## Otulin (Ubiquitin thioesterase otulin) in Mus musculus [Q3UCV8]

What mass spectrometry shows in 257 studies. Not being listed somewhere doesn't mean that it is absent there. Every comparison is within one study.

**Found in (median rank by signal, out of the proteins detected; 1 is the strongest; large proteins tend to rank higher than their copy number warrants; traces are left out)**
• blood progenitor cells — #1200 of 8300 (1 study)
• immortalized macrophages — #1200 of 4900 (1 study)
• activated splenocytes — #1400 of 5000 (1 study)
• activated B cells — #1700 of 7800 (2 studies, 1400 to 2000)
• B cells — #1600 of 6800 (2 studies, 1200 to 2100)
• oocytes — #1200 of 3700 (3 studies, 130 to 3500)
• naive CD4+ T cells — #1300 of 4200 (2 studies, 1200 to 1500)
• lymph node T cells — #1700 of 7000 (1 study)
• MH22a cells — #1600 of 6300 (1 study)
• marginal zone B cells — #1600 of 4900 (1 study)
• splenic marginal zone B cells — #1600 of 4900 (1 study)
• T cells — #1800 of 6100 (3 studies, 1800 to 3800)
• Hepa 1-6 cells — #2000 of 7800 (1 study)
• lens fiber cells — #1100 of 2300 (1 study)
• reticulocytes — #1200 of 2500 (1 study)
• N9 microglia — #1900 of 6300 (1 study)
• activated CD4+ T cells — #1600 of 4600 (2 studies, 1500 to 1800)
• BMA3.1A7 cells — #1900 of 5500 (1 study)
• diaphragm — #2000 of 6100 (1 study)
• Pfa1 cells — #1700 of 4100 (1 study)
• immortalized bone marrow-derived macrophages — #1900 of 5400 (2 studies, 1500 to 2300)
• Th2 cells — #2300 of 7200 (2 studies, 2000 to 2600)
• late 2-cell embryo — #2000 of 5200 (2 studies, 1900 to 2100)
• CD8+ T cells — #2300 of 6700 (11 studies, middle half 1700 to 2700)
• BV-2 cells — #2200 of 6200 (3 studies, 1900 to 3000)
• natural killer cells — #1900 of 4600 (2 studies, 1000 to 2800)
• IMG microglial cells — #2500 of 7700 (2 studies, 2400 to 2600)
• thoracic aorta — #2600 of 7900 (1 study)
• spleen — #2500 of 7500 (7 studies, 2200 to 3000)
• B16 cells — #2200 of 5600 (1 study)
• J774A.1 cells — #2300 of 5900 (1 study)
• spleen B cells — #2300 of 5900 (2 studies, 2100 to 2500)
• MII oocytes — #2200 of 5200 (2 studies, 2100 to 2300)
• morula — #2000 of 4300 (2 studies, 1400 to 2500)
• bone marrow inflammatory monocytes — #2500 of 6700 (1 study)
• bone marrow-derived macrophages — #2400 of 6200 (7 studies, 1500 to 3200)
• induced regulatory T cells — #1900 of 3800 (1 study)
• RAW264.7 cells — #2300 of 5500 (2 studies, 1800 to 2800)
• fibroblasts — #2800 of 7900 (1 study)
• C2C12 cells — #2600 of 7200 (1 study)
• late 1-cell embryo — #2300 of 5200 (2 studies, 2200 to 2300)
• Th17 cells — #2500 of 6000 (1 study)
• primary neurons — #3100 of 9200 (1 study)
• full-grown oocytes — #2000 of 3800 (2 studies)
• Paneth cells — #2300 of 4600 (1 study)
• cultured microglia — #2800 of 7000 (1 study)
• CD4+ T cells — #2900 of 7100 (7 studies, 2100 to 3400)
• NSC-34 cells — #2800 of 6300 (1 study)
• Paneth cells (Mus musculus with Salmonella enterica) — #2400 of 4600 (1 study)
• preosteoclasts — #2600 of 5600 (1 study)
• microglia — #2800 of 6300 (7 studies, 2500 to 4500)
• Hoxb8-derived macrophages — #2600 of 5100 (2 studies, 2300 to 2900)
• pancreatic islets — #3300 of 8500 (2 studies, 2800 to 3800)
• cortical astrocytes — #2900 of 6500 (1 study)
• liver — #2700 of 5700 (45 studies, middle half 2100 to 3200)
• pancreas — #3200 of 7400 (2 studies, 1500 to 4800)
• blood basophils — #2200 of 3700 (1 study)
• MutuDC cells — #3000 of 6400 (1 study)
• spinal cord macrophages — #3400 of 8400 (1 study)
• ML-1 cells — #3100 of 7000 (1 study)
• pancreatic cancer cells — #3200 of 7100 (1 study)
• E0771 cells — #2900 of 6000 (1 study)
• liver sinusoidal endothelial cells — #3100 of 6500 (1 study)
• T-cell blasts — #2500 of 4100 (1 study)
• pancreatic cancer organoids — #2800 of 5100 (1 study)
• lung — #3700 of 8400 (5 studies, 3200 to 6000)
• heart left ventricle — #2900 of 5100 (2 studies, 2300 to 3400)
• soleus muscle — #2800 of 4900 (4 studies, 870 to 3300)
• tenocytes — #3200 of 6200 (1 study)
• γδT17 cells — #3200 of 6100 (1 study)
• gonadal white adipocytes — #3600 of 7600 (1 study)
• skeletal muscle — #2900 of 5200 (2 studies, 2000 to 3900)
• mast cells — #3300 of 6600 (1 study)
• heart — #3000 of 4900 (8 studies, middle half 2700 to 3400)
• hepatocytes — #3700 of 7700 (2 studies, 2300 to 5100)
• B16-F10 cells — #3700 of 7400 (1 study)
• cortex — #3500 of 6700 (1 study)
• hematopoietic progenitor cells — #3500 of 6600 (1 study)
• testis — #3800 of 7800 (4 studies, 3300 to 5200)
• brain — #3800 of 7600 (9 studies, middle half 3600 to 4900)
• pancreatic epithelial cells — #3200 of 5400 (1 study)
• NIH-3T3 cells — #3200 of 5300 (4 studies, 2500 to 3700)
• LLC cells — #3300 of 5500 (1 study)
• blood myeloid cells — #3400 of 6000 (1 study)
• peritoneal exudate cells — #3100 of 4700 (1 study)
• striatum — #3900 of 7700 (2 studies, 3300 to 4500)
• brain endothelial cells — #3800 of 7200 (1 study)
• spermatocytes — #3800 of 7000 (1 study)
• peritoneal mast cells — #3100 of 4700 (1 study)
• spermatogonia — #4000 of 7300 (1 study)
• embryonic stem cells — #4000 of 7200 (3 studies, 3700 to 4600)
• nucleus accumbens — #3400 of 5400 (1 study)
• kidney — #3900 of 6800 (9 studies, middle half 3000 to 4100)
• hippocampus — #4000 of 7300 (7 studies, 2600 to 5000)
• macrophages — #3500 of 5500 (2 studies, 3300 to 3700)
• stomach — #4200 of 8000 (2 studies, 4000 to 4500)
• cytotoxic T cells — #3900 of 6600 (5 studies, 3000 to 4600)
• round spermatids — #3800 of 6100 (2 studies, 3600 to 4000)
• embryonic fibroblasts — #4100 of 6900 (7 studies, 2700 to 4600)
• left ventricle — #3500 of 5200 (2 studies, 3400 to 3700)
• splenic red pulp macrophages — #3900 of 6400 (1 study)
• mini-oocytes — #3900 of 6000 (1 study)
• cancer-associated fibroblasts — #3700 of 5500 (1 study)
• cerebellum — #4200 of 7000 (2 studies, 3800 to 4600)
• glomeruli — #5000 of 9700 (1 study)
• bEnd.3 cells — #3800 of 5600 (1 study)
• thalamus — #4800 of 8800 (1 study)
• cardiac outflow tract — #4100 of 6200 (1 study)
• prefrontal cortex — #4100 of 6400 (1 study)
• lung tumor — #3800 of 5500 (1 study)
• cerebral cortex — #4400 of 7200 (3 studies, 3500 to 5100)
• podocytes — #4500 of 7400 (1 study)
• AML cells — #3900 of 5600 (1 study)
• astrocytes — #4200 of 6100 (1 study)
• forearm bone — #4300 of 6400 (1 study)
• kidney glomerulus — #5000 of 8800 (1 study)
• pelvis — #4200 of 6100 (1 study)
• posterior presomitic mesoderm — #4600 of 7400 (1 study)
• cortical neurons — #5000 of 8600 (1 study)
• kidney tubules — #4400 of 6600 (1 study)
• spinal cord — #4500 of 6900 (1 study)
• anterior presomitic mesoderm — #4800 of 7500 (1 study)
• forebrain — #4800 of 7600 (1 study)
• somites — #4800 of 7500 (1 study)
• colon — #4900 of 7500 (1 study)
• colon epithelial cells — #4700 of 6800 (1 study)
• thymus — #5000 of 7900 (2 studies, 4700 to 5400)
• retina — #5000 of 7300 (1 study)
• visceral adipose tissue — #5600 of 8700 (1 study)
• subcutaneous adipose tissue — #5700 of 8700 (1 study)

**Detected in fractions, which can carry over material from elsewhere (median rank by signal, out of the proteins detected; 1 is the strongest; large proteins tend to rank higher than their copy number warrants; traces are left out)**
• hippocampus, cytosol — #1400 of 7800 (1 study)
• cerebral cortex, cytosol — #1500 of 8200 (1 study)
• bone marrow, cytoplasm — #1900 of 7300 (1 study)

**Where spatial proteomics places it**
• cytosol — E14TG2a cells
• cytoplasm — liver

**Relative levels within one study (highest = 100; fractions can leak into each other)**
• MII oocytes 100, late 2-cell embryo 89, 4-cell embryo 85, late 1-cell embryo 80, down to blastocyst 47
• liver 100, kidney 52, brain 47
• fractions of neural stem cells: cytosol 100, whole 56, nucleus 14
• fractions of 4T1 cells: small extracellular vesicles 100, blebbisomes 28, large extracellular vesicles 23, 2800 g pellet 14

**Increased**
• activated vs naive, in primary B cells from mouse lymph nodes: 1.5× (n=3)
• anti-CD40 + IL-4 (40 h) vs naive, in B cells purified from lymph nodes of adult C57BL/6 mice: 2.3× (n=3)
• FOXK1 overexpression vs empty vector, both activated with CD3/CD28 for 48 h, in primary CD4+ T cells from mice transduced with a Foxk1 vector vs primary CD4+ T cells from mice transduced with an empty vector: 1.6× (n=4)
• Ant2 knockout vs wild type, in CD8 T cells from spleen of mice: quantified only in Ant2 knockout (n=5)
• cardiac-specific Cox10 knockout vs wild type, in heart of young mice: 1.6× (n=5)
• Rbm20-R636Q homozygous (DCM) vs wild type, both given PBS, in hearts of mice: 1.5× (n=4)
• Alpk3 W1538X mutant (control AAV9) vs wild type, in hearts of adult C57BL/6J mice: 1.8× (n=5)
• Rbm20 R636Q knock-in vs wild type, in NP-40 soluble fraction of left ventricles of 14-17 week old mice: 1.5× (n=6)
• Pam3CSK4 priming then transfected Kdo2-lipid A vs untreated, in immortalized bone-marrow-derived macrophages from mice: 1.5× (n=3)
• Pam3CSK4 priming then transfected lipid IVa vs untreated, in immortalized bone-marrow-derived macrophages from mice: 1.7× (n=3)
• ethanol vs untreated, in wild-type cells, in mouse kidney medullary (KM) cells: quantified only in WT EtOH (n=3)
• ethanol vs untreated, in Bbs4 knockout cells, in mouse kidney medullary (KM) cells: quantified only in Bbs4 KO EtOH (n=3)
• postnatal day 30 vs postnatal day 1, wild type, in whole lenses of postnatal day 30 C57BL/6J mice vs whole lenses of postnatal day 1 C57BL/6J mice: 1.5× (n=3)
• IgE and IL-33 vs untreated, in cultured primary mouse mast cells: 1.9× (n=4)
• IL-4 and IL-33 vs untreated, in cultured primary mouse mast cells: 1.8× (n=4)
• IgE, IL-4 and IL-33 vs untreated, in cultured primary mouse mast cells: 1.8× (n=4)
• CpG vs mock, in MutuDC dendritic cell line from mouse: 1.5× (n=3)
• postnatal day 5 vs day 2, in oocytes isolated from mouse ovaries: 2.1× (n=6)
• 4 weeks vs 1 week of age, in spleen of C57BL/6J mice: 1.6× (n=10)

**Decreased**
• anti-IgM (40 h) vs naive, in B cells purified from lymph nodes of adult C57BL/6 mice: 2.2× (n=3)
• anti-IgM + anti-CD40 (40 h) vs naive, in B cells purified from lymph nodes of adult C57BL/6 mice: 1.6× (n=3)
• wild-type C. rodentium-attached cells (6 dpi) vs uninfected, in EpCAM+ colonic epithelial cells sorted from distal colon of C57BL/6 mice: 1.6× (n=3)
• CRM12 C. rodentium-attached cells (6 dpi) vs uninfected, in EpCAM+ colonic epithelial cells sorted from distal colon of C57BL/6 mice: 1.4× (n=3)
• CYLD-deficient vs wild-type, day 3 of reprogramming, in mouse embryonic fibroblasts and early iPSC colonies during reprogramming with Yamanaka factors: 1.6× (n=3)
• CYLD-deficient vs wild-type, day 4 of reprogramming, in mouse embryonic fibroblasts and early iPSC colonies during reprogramming with Yamanaka factors: 1.8× (n=3)
• Clpp knockout vs control, both with non-targeting siRNA, in immortalized mouse embryonic fibroblasts: quantified only in control (n=3)
• Lonp1 siRNA knockdown (48 h) vs non-targeting siRNA, in immortalized mouse embryonic fibroblasts: quantified only in control (n=3)
• Clpp knockout plus Lonp1 knockdown vs control, in immortalized mouse embryonic fibroblasts: quantified only in control (n=3)
• 4F mini-oocytes (day 21) vs in vivo fully grown oocytes, in oocyte-like cells (mini-oocytes) induced in culture from mouse embryonic stem cells vs fully grown oocytes collected from ovaries of mice: 4.3× (n=3)
• 8F mini-oocytes (day 21) vs in vivo fully grown oocytes, in oocyte-like cells (mini-oocytes) induced in culture from mouse embryonic stem cells vs fully grown oocytes collected from ovaries of mice: 3.2× (n=3)

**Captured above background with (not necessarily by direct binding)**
• ATG7(2) pull-down vs empty vector pull-down, in anti-FLAG pull-downs from Atg7 knockout mouse embryonic fibroblasts: quantified only in ATG7(2) bait (n=3)

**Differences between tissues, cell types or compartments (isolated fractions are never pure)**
• cTECs vs mTECs, in Mus musculus: 1.4× lower (n=3)
• kidney vs liver, ZT7, in Mus musculus nuclear extract: 1.8× lower (n=3)
• liver vs brain, in Mus musculus: 2.1× higher (n=2)
• lung vs liver, ZT7, in Mus musculus nuclear extract: 1.8× lower (n=3)
• nucleus vs whole cell input, in mouse neural stem cells: 3.7× lower (n=4)
• nucleus vs cytosol, in mouse neural stem cells: 6.7× lower (n=4)
• TIS vs parental cell lysate, in Mus musculus T-cell blasts: 2.8× higher (n=3)
• thymus vs spleen, in Mus musculus: 2× lower (n=3)